**Proteins in the hippocampus of wild-type mice fed a casein-based diet (rows 1–311 of 2178)**

Hippocampus was taken from wild-type mice on a casein-based diet and its proteins were measured by label-free shotgun proteomics. This diet serves as the control condition in a study of how soy-based feeding affects the brain of a fragile X syndrome mouse model.

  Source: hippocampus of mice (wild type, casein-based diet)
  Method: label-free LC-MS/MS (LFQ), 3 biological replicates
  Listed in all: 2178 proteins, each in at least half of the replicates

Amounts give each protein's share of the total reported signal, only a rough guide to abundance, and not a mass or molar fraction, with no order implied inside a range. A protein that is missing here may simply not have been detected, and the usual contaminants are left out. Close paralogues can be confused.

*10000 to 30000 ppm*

| Gene | Protein |
| --- | --- |
| Actb | Actin, cytoplasmic 1 |
| Aldoa | Fructose-bisphosphate aldolase A |
| Atp1a2 | Sodium/potassium-transporting ATPase subunit alpha-2 |
| Atp1a3 | Sodium/potassium-transporting ATPase subunit alpha-3 |
| Atp5f1a | ATP synthase F(1) complex subunit alpha, mitochondrial |
| Dpysl2 | Dihydropyrimidinase-related protein 2 |
| Gapdh | Glyceraldehyde-3-phosphate dehydrogenase |
| Hspa8 | Heat shock cognate 71 kDa protein |
| Mbp | Myelin basic protein |
| Sptan1 | Spectrin alpha chain, non-erythrocytic 1 |
| Tuba1b | Tubulin alpha-1B chain |
| Tubb4b | Tubulin beta-4B chain |

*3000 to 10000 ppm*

| Gene name | Protein |
| --- | --- |
| Aco2 | Aconitate hydratase, mitochondrial |
| Atp1a1 | Sodium/potassium-transporting ATPase subunit alpha-1 |
| Atp1b1 | Sodium/potassium-transporting ATPase subunit beta-1 |
| Atp2b2 | Plasma membrane calcium-transporting ATPase 2 |
| Atp5f1b | ATP synthase F(1) complex catalytic subunit beta, mitochondrial |
| Atp6v1a | V-type proton ATPase catalytic subunit A |
| Basp1 | Brain acid soluble protein 1 |
| Calm3/Calm2/Calm1 | Calmodulin-3 |
| Camk2a | Calcium/calmodulin-dependent protein kinase type II subunit alpha |
| Cfl1 | Cofilin-1 |
| Ckb | Creatine kinase B-type |
| Cltc | Clathrin heavy chain 1 |
| Cnp | 2',3'-cyclic-nucleotide 3'-phosphodiesterase |
| Dnm1 | Dynamin-1 |
| Eef1a1 | Elongation factor 1-alpha 1 |
| Eno1 | Alpha-enolase |
| Eno2 | Gamma-enolase |
| Glul | Glutamine synthetase |
| Gnao1 | Guanine nucleotide-binding protein G(o) subunit alpha |
| Gnb1 | Guanine nucleotide-binding protein G(I)/G(S)/G(T) subunit beta-1 |
| Got1 | Aspartate aminotransferase, cytoplasmic |
| Got2 | Aspartate aminotransferase, mitochondrial |
| Gpi | Glucose-6-phosphate isomerase |
| H2bc4/H2bc9/H2bc18/… | Histone H2B type 1-C/E/G |
| H4c1 | Histone H4 |
| Hk1 | Hexokinase-1 |
| Hsp90ab1 | Heat shock protein HSP 90-beta |
| Ina | Alpha-internexin |
| Map1a | Microtubule-associated protein 1A |
| Map2 | Microtubule-associated protein 2 |
| Mdh1 | Malate dehydrogenase, cytoplasmic |
| Mdh2 | Malate dehydrogenase, mitochondrial |
| Nefl | Neurofilament light polypeptide |
| Nefm | Neurofilament medium polypeptide |
| Nsf | Vesicle-fusing ATPase |
| Pgam1 | Phosphoglycerate mutase 1 |
| Pgk1 | Phosphoglycerate kinase 1 |
| Pkm | Pyruvate kinase PKM |
| Plp1 | Myelin proteolipid protein |
| Ppia | Peptidyl-prolyl cis-trans isomerase A |
| Ppp3ca | Protein phosphatase 3 catalytic subunit alpha |
| Slc1a2 | Excitatory amino acid transporter 2 |
| Slc25a4 | ADP/ATP translocase 1 |
| Snap25 | Synaptosomal-associated protein 25 |
| Snca | Alpha-synuclein |
| Sptbn1 | Spectrin beta chain, non-erythrocytic 1 |
| Stxbp1 | Syntaxin-binding protein 1 |
| Syn1 | Synapsin-1 |
| Syt1 | Synaptotagmin-1 |
| Tpi1 | Triosephosphate isomerase |
| Tubb2a | Tubulin beta-2A chain |
| Vdac1 | Non-selective voltage-gated ion channel VDAC1 |
| Ywhae | 14-3-3 protein epsilon |
| Ywhag | 14-3-3 protein gamma |
| Ywhaz | 14-3-3 protein zeta/delta |

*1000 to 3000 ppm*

| Gene | Protein name |
| --- | --- |
| Acat1 | Acetyl-CoA acetyltransferase, mitochondrial |
| Actc1/Acta1 | Actin, alpha cardiac muscle 1 |
| Actn4 | Alpha-actinin-4 |
| Add1 | Alpha-adducin |
| Alb | Albumin |
| Aldoc | Fructose-bisphosphate aldolase C |
| Amph | Amphiphysin |
| Ank2 | Ankyrin-2 |
| Ap2a1 | AP-2 complex subunit alpha-1 |
| Ap2b1 | AP-2 complex subunit beta |
| Ap2m1 | AP-2 complex subunit mu |
| Arf1/Arf3 | ADP-ribosylation factor 1 |
| Atp2a2 | Sarcoplasmic/endoplasmic reticulum calcium ATPase 2 |
| Atp2b1 | Plasma membrane calcium-transporting ATPase 1 |
| Atp5f1c | ATP synthase F(1) complex subunit gamma, mitochondrial |
| Atp5pb | ATP synthase peripheral stalk subunit b, mitochondrial |
| Atp5pd | ATP synthase peripheral stalk subunit d, mitochondrial |
| Atp5po | ATP synthase peripheral stalk subunit OSCP, mitochondrial |
| Atp6v0a1 | V-type proton ATPase 116 kDa subunit a 1 |
| Atp6v1b2 | V-type proton ATPase subunit B, brain isoform |
| Atp6v1e1 | V-type proton ATPase subunit E 1 |
| Atp6v1g2 | V-type proton ATPase subunit G 2 |
| Atp6v1h | V-type proton ATPase subunit H |
| Bsn | Protein bassoon |
| Ca2 | Carbonic anhydrase 2 |
| Camk2b | Calcium/calmodulin-dependent protein kinase type II subunit beta |
| Cend1 | Cell cycle exit and neuronal differentiation protein 1 |
| Ckmt1 | Creatine kinase U-type, mitochondrial |
| Cldn11 | Claudin-11 |
| Clta | Clathrin light chain A |
| Cntn1 | Contactin-1 |
| Coro1a | Coronin-1A |
| Cox4i1 | Cytochrome c oxidase subunit 4 isoform 1, mitochondrial |
| Cox5a | Cytochrome c oxidase subunit 5A, mitochondrial |
| Cox6c | Cytochrome c oxidase subunit 6C |
| Cplx2 | Complexin-2 |
| Crmp1 | Dihydropyrimidinase-related protein 1 |
| Cs | Citrate synthase, mitochondrial |
| Cycs | Cytochrome c, somatic |
| Dlat | Dihydrolipoyllysine-residue acetyltransferase component of pyruvate dehydrogenase complex, mitochondrial |
| Dld | Dihydrolipoyl dehydrogenase, mitochondrial |
| Dync1h1 | Cytoplasmic dynein 1 heavy chain 1 |
| Eef1a2 | Elongation factor 1-alpha 2 |
| Eef2 | Elongation factor 2 |
| Epb41l3 | Band 4.1-like protein 3 |
| Fscn1 | Fascin |
| Gap43 | Neuromodulin |
| Gdi1 | Rab GDP dissociation inhibitor alpha |
| Gfap | Glial fibrillary acidic protein |
| Glud1 | Glutamate dehydrogenase 1, mitochondrial |
| Gnb2 | Guanine nucleotide-binding protein G(I)/G(S)/G(T) subunit beta-2 |
| Gpd2 | Glycerol-3-phosphate dehydrogenase, mitochondrial |
| Gpm6a | Neuronal membrane glycoprotein M6-a |
| Gstm1 | Glutathione S-transferase Mu 1 |
| Gstp1/Gstp2 | Glutathione S-transferase P 1 |
| H1-3 | Histone H1.3 |
| H2ac20/Hist2h2aa1 | Histone H2A type 2-C |
| H3-3a/H3-5 | Histone H3.3 |
| Hba | Hemoglobin subunit alpha |
| Hnrnpa2b1 | Heterogeneous nuclear ribonucleoproteins A2/B1 |
| Hnrnpa3 | Heterogeneous nuclear ribonucleoprotein A3 |
| Hnrnpk | Heterogeneous nuclear ribonucleoprotein K |
| Hpca | Neuron-specific calcium-binding protein hippocalcin |
| Hsp90aa1 | Heat shock protein HSP 90-alpha |
| Hspa4 | Heat shock 70 kDa protein 4 |
| Hspa9 | Stress-70 protein, mitochondrial |
| Hspd1 | 60 kDa heat shock protein, mitochondrial |
| Idh3a | Isocitrate dehydrogenase [NAD] subunit alpha, mitochondrial |
| Immt | MICOS complex subunit Mic60 |
| Ldha | L-lactate dehydrogenase A chain |
| Ldhb | L-lactate dehydrogenase B chain |
| Map1b | Microtubule-associated protein 1B |
| Map6 | Microtubule-associated protein 6 |
| Mapt | Microtubule-associated protein tau |
| Mtco2 | Cytochrome c oxidase subunit 2 |
| Napb | Beta-soluble NSF attachment protein |
| Ncam1 | Neural cell adhesion molecule 1 |
| Ncdn | Neurochondrin |
| Ndufs1 | NADH-ubiquinone oxidoreductase 75 kDa subunit, mitochondrial |
| Nme1 | Nucleoside diphosphate kinase A |
| Nptn | Neuroplastin |
| Nrgn | Neurogranin |
| Pacsin1 | Protein kinase C and casein kinase substrate in neurons protein 1 |
| Pdha1 | Pyruvate dehydrogenase E1 component subunit alpha, somatic form, mitochondrial |
| Pdhb | Pyruvate dehydrogenase E1 component subunit beta, mitochondrial |
| Pebp1 | Phosphatidylethanolamine-binding protein 1 |
| Pfkm | ATP-dependent 6-phosphofructokinase, muscle type |
| Plec | Plectin |
| Ppp2r1a | Serine/threonine-protein phosphatase 2A 65 kDa regulatory subunit A alpha isoform |
| Prdx2 | Peroxiredoxin-2 |
| Prdx5 | Peroxiredoxin-5, mitochondrial |
| Prdx6 | Peroxiredoxin-6 |
| Prkcg | Protein kinase C gamma type |
| Pygb | Glycogen phosphorylase, brain form |
| Rab3a | Ras-related protein Rab-3A |
| Rtn1 | Reticulon-1 |
| Sdha | Succinate dehydrogenase [ubiquinone] flavoprotein subunit, mitochondrial |
| Septin11 | Septin-11 |
| Septin5 | Septin-5 |
| Septin7 | Septin-7 |
| Sh3gl2 | Endophilin-A1 |
| Slc12a5 | Solute carrier family 12 member 5 |
| Slc1a3 | Excitatory amino acid transporter 1 |
| Slc25a12 | Electrogenic aspartate/glutamate antiporter SLC25A12, mitochondrial |
| Slc25a3 | Solute carrier family 25 member 3 |
| Slc25a5 | ADP/ATP translocase 2 |
| Snap91 | Clathrin coat assembly protein AP180 |
| Sncb | Beta-synuclein |
| Sod1 | Superoxide dismutase [Cu-Zn] |
| Sod2 | Superoxide dismutase [Mn], mitochondrial |
| Stip1 | Stress-induced-phosphoprotein 1 |
| Stmn1 | Stathmin |
| Stx1b | Syntaxin-1B |
| Sucla2 | Succinate--CoA ligase [ADP-forming] subunit beta, mitochondrial |
| Sv2a | Synaptic vesicle glycoprotein 2A |
| Syn2 | Synapsin-2 |
| Syngap1 | Ras/Rap GTPase-activating protein SynGAP |
| Synj1 | Synaptojanin-1 |
| Thy1 | Thy-1 membrane glycoprotein |
| Tkt | Transketolase |
| Tnr | Tenascin-R |
| Tpm3 | Tropomyosin alpha-3 chain |
| Tppp | Tubulin polymerization-promoting protein |
| Tuba1a | Tubulin alpha-1A chain |
| Tuba4a | Tubulin alpha-4A chain |
| Tubb3 | Tubulin beta-3 chain |
| Tubb4a | Tubulin beta-4A chain |
| Tubb5 | Tubulin beta-5 chain |
| Uba1 | Ubiquitin-like modifier-activating enzyme 1 |
| Uchl1 | Ubiquitin carboxyl-terminal hydrolase isozyme L1 |
| Uqcrc1 | Cytochrome b-c1 complex subunit 1, mitochondrial |
| Uqcrc2 | Cytochrome b-c1 complex subunit 2, mitochondrial |
| Vamp2 | Vesicle-associated membrane protein 2 |
| Vcp | Transitional endoplasmic reticulum ATPase |
| Vdac2 | Non-selective voltage-gated ion channel VDAC2 |
| Vsnl1 | Visinin-like protein 1 |
| Wdr1 | WD repeat-containing protein 1 |
| Ywhab | 14-3-3 protein beta/alpha |
| Ywhah | 14-3-3 protein eta |

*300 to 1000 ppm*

| Gene name | Name |
| --- | --- |
| Aak1 | AP2-associated protein kinase 1 |
| Abat | 4-aminobutyrate aminotransferase, mitochondrial |
| Acot7 | Cytosolic acyl coenzyme A thioester hydrolase |
| Actbl2 | Beta-actin-like protein 2 |
| Actg1 | Actin, cytoplasmic 2 |
| Actn1 | Alpha-actinin-1 |
| Actr3 | Actin-related protein 3 |
| Add2 | Beta-adducin |
| Aldh5a1 | Succinate-semialdehyde dehydrogenase, mitochondrial |
| Ap2a2 | AP-2 complex subunit alpha-2 |
| Arhgdia | Rho GDP-dissociation inhibitor 1 |
| Arpc1a | Actin-related protein 2/3 complex subunit 1A |
| Atp1b2 | Sodium/potassium-transporting ATPase subunit beta-2 |
| Atp6v0d1 | V-type proton ATPase subunit d 1 |
| Atp6v1c1 | V-type proton ATPase subunit C 1 |
| Bcan | Brevican core protein |
| Bin1 | Myc box-dependent-interacting protein 1 |
| Cadm2 | Cell adhesion molecule 2 |
| Cadps | Calcium-dependent secretion activator 1 |
| Calr | Calreticulin |
| Camkv | CaM kinase-like vesicle-associated protein |
| Cap1 | Adenylyl cyclase-associated protein 1 |
| Cltb | Clathrin light chain B |
| Cox5b | Cytochrome c oxidase subunit 5B, mitochondrial |
| Cox6b1 | Cytochrome c oxidase subunit 6B1 |
| Cpne6 | Copine-6 |
| Crym | Ketimine reductase mu-crystallin |
| Csrp1 | Cysteine and glycine-rich protein 1 |
| Cttn | Src substrate cortactin |
| Cyc1 | Cytochrome c1, heme protein, mitochondrial |
| Cyfip2 | Cytoplasmic FMR1-interacting protein 2 |
| Dbn1 | Drebrin |
| Dlg2 | Disks large homolog 2 |
| Dlg4 | Disks large homolog 4 |
| Dnajc5 | DnaJ homolog subfamily C member 5 |
| Dpysl3 | Dihydropyrimidinase-related protein 3 |
| Dpysl5 | Dihydropyrimidinase-related protein 5 |
| Fh | Fumarate hydratase, mitochondrial |
| Fkbp1a | Peptidyl-prolyl cis-trans isomerase FKBP1A |
| Fth1 | Ferritin heavy chain |
| Gatd3 | Glutamine amidotransferase-like class 1 domain-containing protein 3, mitochondrial |
| Gda | Guanine deaminase |
| Gls | Glutaminase kidney isoform, mitochondrial |
| Gnaq | Guanine nucleotide-binding protein G(q) subunit alpha |
| Gng2 | Guanine nucleotide-binding protein G(I)/G(S)/G(O) subunit gamma-2 |
| Gpm6b | Neuronal membrane glycoprotein M6-b |
| Hbb-b1 | Hemoglobin subunit beta-1 |
| Hnrnpu | Heterogeneous nuclear ribonucleoprotein U |
| Hspa12a | Heat shock 70 kDa protein 12A |
| Hspa5 | Endoplasmic reticulum chaperone BiP |
| Hspe1 | 10 kDa heat shock protein, mitochondrial |
| Idh3g | Isocitrate dehydrogenase [NAD] subunit gamma 1, mitochondrial |
| Lsamp | Limbic system-associated membrane protein |
| Mapk1 | Mitogen-activated protein kinase 1 |
| Marcks | Myristoylated alanine-rich C-kinase substrate |
| Mif | Macrophage migration inhibitory factor |
| Mog | Myelin-oligodendrocyte glycoprotein |
| Mt3 | Metallothionein-3 |
| Myh10 | Myosin-10 |
| Myo5a | Unconventional myosin-Va |
| Napg | Gamma-soluble NSF attachment protein |
| Ndrg2 | Protein NDRG2 |
| Ndufa4 | Cytochrome c oxidase subunit NDUFA4 |
| Ndufv1 | NADH dehydrogenase [ubiquinone] flavoprotein 1, mitochondrial |
| Nfasc | Neurofascin |
| Npepps | Puromycin-sensitive aminopeptidase |
| Nrcam | Neuronal cell adhesion molecule |
| Ntm | Neurotrimin |
| Ogdh | 2-oxoglutarate dehydrogenase complex component E1 |
| Oxct1 | Succinyl-CoA:3-ketoacid coenzyme A transferase 1, mitochondrial |
| Park7 | Parkinson disease protein 7 homolog |
| Pdia3 | Protein disulfide-isomerase A3 |
| Pfkp | ATP-dependent 6-phosphofructokinase, platelet type |
| Pfn2 | Profilin-2 |
| Phb2 | Prohibitin-2 |
| Plcb1 | 1-phosphatidylinositol 4,5-bisphosphate phosphodiesterase beta-1 |
| Ppp2ca | Serine/threonine-protein phosphatase 2A catalytic subunit alpha isoform |
| Ppp3r1 | Calcineurin subunit B type 1 |
| Prdx1 | Peroxiredoxin-1 |
| Prrt2 | Proline-rich transmembrane protein 2 |
| Psd3 | PH and SEC7 domain-containing protein 3 |
| Pura | Transcriptional activator protein Pur-alpha |
| Rab1a | Ras-related protein Rab-1A |
| Rac1/Rac2 | Ras-related C3 botulinum toxin substrate 1 |
| Rph3a | Rabphilin-3A |
| Rps27a | Ubiquitin-ribosomal protein eS31 fusion protein |
| Rtn3 | Reticulon-3 |
| Sdhb | Succinate dehydrogenase [ubiquinone] iron-sulfur subunit, mitochondrial |
| Septin3 | Neuronal-specific septin-3 |
| Sfxn3 | Sideroflexin-3 |
| Sirpa | Tyrosine-protein phosphatase non-receptor type substrate 1 |
| Sirt2 | NAD-dependent protein deacetylase sirtuin-2 |
| Slc17a7 | Vesicular glutamate transporter 1 |
| Slc25a22 | Mitochondrial glutamate carrier 1 |
| Slc3a2 | Amino acid transporter heavy chain SLC3A2 |
| Stx1a | Syntaxin-1A |
| Syp | Synaptophysin |
| Tagln3 | Transgelin-3 |
| Tmsb4x | Thymosin beta-4 |
| Tubb6 | Tubulin beta-6 chain |
| Tufm | Elongation factor Tu, mitochondrial |
| Uqcrfs1 | Cytochrome b-c1 complex subunit Rieske, mitochondrial |
| Uqcrh | Cytochrome b-c1 complex subunit 6, mitochondrial |
| Vdac3 | Non-selective voltage-gated ion channel VDAC3 |
| Ywhaq | 14-3-3 protein theta |

Beyond the usual cytoskeletal, glycolytic and ion-pump proteins, synaptic proteins are prominent, including CaMKII alpha, synapsin-1, dynamin-1, syntaxin-binding protein 1 and alpha-synuclein, in keeping with the dense excitatory synapses of the hippocampus. Myelin proteins and the astrocytic glutamate transporter EAAT2 are also among the abundant proteins.